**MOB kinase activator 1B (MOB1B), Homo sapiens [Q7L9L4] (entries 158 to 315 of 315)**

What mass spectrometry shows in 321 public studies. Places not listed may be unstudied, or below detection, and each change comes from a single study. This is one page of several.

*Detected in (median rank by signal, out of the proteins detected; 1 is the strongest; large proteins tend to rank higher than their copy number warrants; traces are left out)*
lung [#2500 of 5900 (2 studies, 2100 to 2800)]
BJ-5ta cells [#2600 of 6400 (1 study)]
H9 embryonic stem cells [#2200 of 4600 (1 study)]
HFFF-TERT fibroblasts [#2700 of 6900 (2 studies, 2000 to 3400)]
kidney tubular epithelial cells [#3100 of 9200 (1 study)]
dermal microvascular endothelial cells [#2600 of 6500 (1 study)]
aortic smooth muscle cells [#2400 of 5300 (1 study)]
coronary artery endothelial cells [#1800 of 3100 (1 study)]
iPSC-derived neuronal cells [#2800 of 7600 (1 study)]
2-cell embryo [#2500 of 6100 (1 study)]
Huh7 cells [#2900 of 7900 (4 studies, 1800 to 3400)]
DKFZ-BT40 cells [#2500 of 5600 (1 study)]
endothelial cells [#2200 of 4300 (1 study)]
white matter [#2700 of 6900 (1 study)]
internal thoracic artery endothelial cells [#1800 of 3000 (1 study)]
HFFF-TERT fibroblasts (Homo sapiens with human cytomegalovirus) [#2900 of 7300 (1 study)]
SK-BR-3 cells [#2500 of 5600 (1 study)]
skin [#2000 of 3300 (2 studies, 1400 to 2500)]
UM-UC-3 cells [#2200 of 4100 (2 studies, 1600 to 2700)]
A549-ACE2 cells (Homo sapiens with Severe acute respiratory syndrome coronavirus 2) [#2700 of 6300 (1 study)]
pancreatic cancer cell lines [#2000 of 3500 (1 study)]
urothelial tumor cells [#2100 of 3700 (1 study)]
SGBS preadipocytes [#1800 of 2600 (1 study)]
low-grade serous ovarian carcinoma cell lines [#2600 of 5500 (1 study)]
breast tumor [#2700 of 5700 (2 studies)]
Hs 578T cells [#2700 of 5600 (2 studies, 1300 to 4000)]
RD cells (Homo sapiens with Enterovirus A71) [#1800 of 2600 (1 study)]
tumor [#2800 of 6200 (1 study)]
liver [#2500 of 4900 (3 studies, 1900 to 3000)]
hippocampus [#2300 of 4100 (2 studies, 2300 to 2400)]
breast [#2800 of 5900 (1 study)]
synovial membrane [#3000 of 7000 (1 study)]
parietal cortex [#2200 of 3700 (1 study)]
temporal lobe [#2300 of 3800 (1 study)]
SUM159PT cells [#2900 of 6400 (2 studies, 2000 to 3800)]
tumor-associated macrophages [#2500 of 4700 (2 studies, 810 to 4200)]
pericytes (Homo sapiens with Human immunodeficiency virus 1 with Severe acute respiratory syndrome coronavirus 2) [#3000 of 6500 (1 study)]
embryonic stem cells [#3600 of 9300 (2 studies, 2400 to 4700)]
Ewing sarcoma xenograft tumors (Homo sapiens with Mus musculus) [#2800 of 5600 (1 study)]
Kasumi-1 cells [#2400 of 4200 (1 study)]
cultured breast cell line [#3100 of 6900 (1 study)]
urothelial cells (Homo sapiens with BK polyomavirus) [#3300 of 7500 (1 study)]
fibroblasts [#3300 of 7300 (3 studies, 2500 to 3600)]
iPSC-derived podocytes [#2200 of 3400 (1 study)]
Huh7 cells (Homo sapiens with Severe acute respiratory syndrome coronavirus 2) [#3300 of 7600 (1 study)]
A549 cells (Homo sapiens with Influenza A virus) [#3500 of 8600 (1 study)]
pericytes [#3100 of 6500 (1 study)]
pericytes (Homo sapiens with Severe acute respiratory syndrome coronavirus 2) [#3100 of 6500 (1 study)]
astrocytes [#2900 of 5600 (1 study)]
HFFF-TERT fibroblasts (Homo sapiens with Human betaherpesvirus 5) [#3200 of 7000 (2 studies, 3200 to 3300)]
occipital cortex [#2400 of 3800 (1 study)]
urothelial cells [#3400 of 7500 (1 study)]
craniopharyngioma [#2800 of 5300 (1 study)]
NBL-S cells [#2400 of 3900 (1 study)]
1BR3-hTERT cells [#3400 of 7400 (1 study)]
trophoblast stem cells [#2600 of 4400 (1 study)]
Calu-3 cells [#3400 of 7400 (1 study)]
gingival fibroblasts (Homo sapiens with Human alphaherpesvirus 1) [#2900 of 5200 (1 study)]
renal proximal tubular epithelial cells (Homo sapiens with BK polyomavirus) [#3500 of 7500 (1 study)]
fibroblasts (Homo sapiens with human cytomegalovirus) [#3300 of 6600 (1 study)]
pancreatic islets [#2800 of 4700 (1 study)]
astrocytes (Homo sapiens with Severe acute respiratory syndrome coronavirus 2) [#3100 of 5600 (1 study)]
Huh7 cells (Homo sapiens with SARS coronavirus) [#3300 of 6500 (1 study)]
MOLT-4 cells [#2900 of 5000 (1 study)]
mesenchymal stem cells [#3200 of 6300 (1 study)]
cervical squamous cell carcinoma cells [#3300 of 6300 (1 study)]
renal proximal tubular epithelial cells [#3600 of 7500 (1 study)]
adrenal gland [#2500 of 3600 (1 study)]
luminal progenitor cells [#3200 of 5800 (1 study)]
GSC456 glioblastoma stem cells [#3500 of 7000 (1 study)]
astrocytes (Homo sapiens with Human immunodeficiency virus 1 with Severe acute respiratory syndrome coronavirus 2) [#3100 of 5600 (1 study)]
fibroblasts (Homo sapiens with Murine respirovirus) [#3600 of 7300 (1 study)]
KBM-7 cells [#3700 of 7500 (1 study)]
cerebral cortex [#3100 of 5500 (1 study)]
A375 cells [#3300 of 6100 (3 studies, 2600 to 4800)]
cerebellum [#2700 of 3900 (1 study)]
midbrain organoids [#3400 of 6300 (1 study)]
DKFZ-BT66 cells [#3300 of 5700 (1 study)]
temporal cortex [#3200 of 5300 (1 study)]
ARPE-19 cells [#4000 of 8300 (1 study)]
embryoid bodies [#4300 of 9000 (1 study)]
Huh7 cells (Homo sapiens with MERS coronavirus) [#3800 of 6900 (1 study)]
A549 cells (Homo sapiens with Human adenovirus C serotype 5) [#3400 of 5600 (1 study)]
interventricular septum [#3400 of 5400 (1 study)]
foreskin fibroblasts [#4400 of 9000 (1 study)]
NCI-H929 cells [#4400 of 8500 (1 study)]
ovarian clear cell carcinoma cells [#3700 of 6100 (1 study)]
colon [#3300 of 4800 (1 study)]
iPSC-derived neural cells [#4500 of 8300 (1 study)]
BT-20 cells [#4500 of 8100 (1 study)]
JJN-3 cells [#4600 of 8400 (1 study)]
fibroblasts (Homo sapiens with Human betaherpesvirus 5) [#4600 of 6900 (1 study)]
mesangial cells [#4700 of 6800 (1 study)]
prefrontal cortex [#5700 of 8500 (1 study)]

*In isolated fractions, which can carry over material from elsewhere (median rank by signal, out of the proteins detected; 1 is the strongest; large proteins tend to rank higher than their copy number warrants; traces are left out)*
HUVEC, extracellular vesicles (Homo sapiens with Zika virus) [#180 of 660 (1 study)]
786-O cells, extracellular vesicles [#190 of 690 (1 study)]
apoptotic bodies, extracellular vesicles [#340 of 2200 (1 study)]
PANC-1 cells, extracellular vesicles [#450 of 2500 (1 study)]
Jurkat cells, extracellular vesicles [#550 of 3600 (1 study)]
BLaER1 cells, chromatin [#690 of 4800 (1 study)]
engineered vascular tissue, soluble extract [#1700 of 8100 (1 study)]
HEK293F cells, cytoplasm [#1500 of 5700 (1 study)]

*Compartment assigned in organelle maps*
cytosol [U2OS cells, SGBS adipocytes, SGBS preadipocytes]
centrosome [HEK293 cells]

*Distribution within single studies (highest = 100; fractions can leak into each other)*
haematopoietic and lymphoid cancer cell lines 100, pleura cancer cell lines 91, kidney cancer cell lines 79, soft tissue cancer cell lines 68, down to upper aerodigestive tract cancer cell lines 34
Jurkat cells 100, CAL-33 cells 50, HEK293T cells 50, SK-N-AS cells 43
stromal vascular fraction 100, white adipose tissue 64, adipocytes 44
SW1990 cells 100, MIA PaCa-2 cells 75, Panc 10.05 cells 59, HPAC cells 48, down to PANC-1 cells 38

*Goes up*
polychromatophilic stage vs late basophilic stage [FACS-sorted erythroid cells from in vitro differentiation of human CD34+ hematopoietic stem and progenitor cells]: 1.5× (n=4)
orthochromatic stage vs polychromatophilic stage [FACS-sorted erythroid cells from in vitro differentiation of human CD34+ hematopoietic stem and progenitor cells]: 1.7× (n=4)
Barrett's esophagus vs normal esophagus [esophageal biopsies from humans]: 1.9× (n=5)
SARS-CoV infection (48 h) vs mock [human Huh7 hepatoma cells]: 1.3× (n=3)
day 1 vs day 0 of neuronal differentiation [H9 human embryonic stem cells differentiating into induced neurons by NGN2 induction]: 1.6× (n=2)
day 2 vs day 0 of neuronal differentiation [H9 human embryonic stem cells differentiating into induced neurons by NGN2 induction]: 2× (n=2)
day 4 vs day 0 of neuronal differentiation [H9 human embryonic stem cells differentiating into induced neurons by NGN2 induction]: 2.1× (n=2)
day 6 vs day 0 of neuronal differentiation [H9 human embryonic stem cells differentiating into induced neurons by NGN2 induction]: 1.9× (n=2)
day 12 vs day 0 of neuronal differentiation [H9 human embryonic stem cells differentiating into induced neurons by NGN2 induction]: 1.7× (n=2)
lymphocyte-rich hepatocellular carcinoma vs adjacent normal tissue [formalin-fixed paraffin-embedded liver tissue from patients with hepatocellular carcinoma]: 2.3× (n=13)
day 10 vs day 1 of differentiation, without IGF1 [primary human myotubes differentiated in culture from skeletal muscle myoblasts in serum-free medium]: 3.6× (n=4)
2 days after wounding vs 1 day after wounding [full-thickness skin biopsies from leg wounds of healthy older adults]: 1.4× (n=14)
7 days after wounding vs 1 day after wounding [full-thickness skin biopsies from leg wounds of healthy older adults]: 1.3× (n=14)
periprosthetic joint infection vs non-infectious arthroplasty failure [sonicate fluid from arthroplasty components removed at revision surgery from people]: 1.8× (n=24)
early-onset Alzheimer's disease vs age-matched cognitively unimpaired younger controls [post-mortem middle temporal lobe grey matter from human donors]: 1.7× (n=11)
reconditioning with whole blood vs decellularized [tissue-engineered human veins]: 1.5× (n=15)

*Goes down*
EBV infection (4 days) vs uninfected [primary B cells isolated from human peripheral blood and cultured]: 1.4× (n=3)
EBV infection (7 days) vs uninfected [primary B cells isolated from human peripheral blood and cultured]: 1.5× (n=3)
EBV infection (14 days) vs uninfected [primary B cells isolated from human peripheral blood and cultured]: 1.5× (n=3)
EBV infection (28 days) vs uninfected [primary B cells isolated from human peripheral blood and cultured]: 1.4× (n=3)
YRDC knockdown vs control knockdown, both in high threonine medium [human GSC456 glioblastoma stem cells]: 1.3× (n=4)
MERS-CoV infection (24 h) vs mock [human Huh7 hepatoma cells]: 1.5× (n=3)
Ngn2-induced neurons (18 days) vs hiPSCs [human hiPSC-derived Ngn2-induced neurons vs human hiPSCs]: 2× (n=2)
day 7 of neuronal induction vs undifferentiated iPSCs [human iPSC-derived cells carrying doxycycline-inducible NGN2, cultured feeder-free]: 2.1× (n=3)
day 14 of neuronal induction vs undifferentiated iPSCs [human iPSC-derived cells carrying doxycycline-inducible NGN2, cultured feeder-free]: 2.1× (n=3)
day 60 vs day 5 of maturation, wild type [human iPSC-derived cardiomyocytes]: quantified only in WT day 5 (n=3)
day 7 of differentiation vs day 0 iPSCs [human Ff-I01 iPSCs differentiated into hepatocyte-like cells in 2D culture]: 2.2× (n=3)
day 9 of differentiation vs day 0 iPSCs [human Ff-I01 iPSCs differentiated into hepatocyte-like cells in 2D culture]: 2.1× (n=3)
day 11 of differentiation vs day 0 iPSCs [human Ff-I01 iPSCs differentiated into hepatocyte-like cells in 2D culture]: 2.6× (n=3)
day 13 of differentiation vs day 0 iPSCs [human Ff-I01 iPSCs differentiated into hepatocyte-like cells in 2D culture]: 3.1× (n=3); this study has 2 more such comparisons
pitavastatin (24 h) vs DMSO, in BRAF-inhibitor resistant cells [human K029A melanoma cells]: 1.5× (n=3)
compound T (48 h) vs DMSO [human LNCaP cells]: 1.9× (n=3)
palbociclib (7 days) vs DMSO, in serum-containing medium [human MDA-MB-231 breast cancer cells]: 1.4× (n=2)
500 nM brequinar (7 days) vs DMSO [human PaTu-8902 pancreatic cancer cells]: 1.6× (n=3)
5 uM brequinar (7 days) vs DMSO [human PaTu-8902 pancreatic cancer cells]: 1.4× (n=3)
day 18 vs day 0 of neuronal induction, 2D culture [human ReNcell neural stem cells differentiated into neurons]: 1.4× (n=2)
day 18 vs day 0 of neuronal induction, 3D culture [human ReNcell neural stem cells differentiated into neurons]: 1.4× (n=2)
32 °C vs 37 °C in non-silencing control cells [human U-2 OS osteosarcoma cells]: 1.6× (n=4)
DON vs untreated [human U937 promonocytic cells]: 1.3× (n=3)
DON plus prostratin vs untreated [human U937 promonocytic cells]: 1.4× (n=3)

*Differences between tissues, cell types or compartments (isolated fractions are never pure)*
primary adipocytes vs stromal vascular fraction [Homo sapiens]: 2.2× lower (n=7)
nucleus vs cytosol, resting cells [Homo sapiens CD4+ T cells]: 3.2× lower (n=3)
membrane/organelle fraction vs cytosol, resting cells [Homo sapiens CD4+ T cells]: 2.7× lower (n=3)
nuclear fraction vs cytoplasmic fraction [Homo sapiens HEK293F cells]: 2.6× lower (n=4)
microsomes vs cell lysate [human HEK293T cells expressing cleavable epitope-tagged REEP5]: 1.3× lower (n=3)
HepG2 cells vs PH5CH hepatocytes [Homo sapiens]: 1.6× lower (n=3)

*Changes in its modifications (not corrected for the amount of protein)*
T35 phosphorylation (Q7L9L4): CT45 siRNA vs control siRNA, untreated [human 59M ovarian cancer cells]: 2× lower (n=4)
T35 phosphorylation (Q7L9L4): 10% serum (10 min) vs untreated [human HaCaT cells]: 1.6× higher (n=4)
Y26 phosphotyrosine (Q7L9L4): pirtobrutinib vs DMSO in wild-type BTK cells [human TMD8 lymphoma cells expressing BTK]: 1.7× higher (n=2)
Y26 phosphotyrosine (Q7L9L4): pirtobrutinib vs DMSO in BTK L528W cells [human TMD8 lymphoma cells expressing BTK]: 1.6× higher (n=3)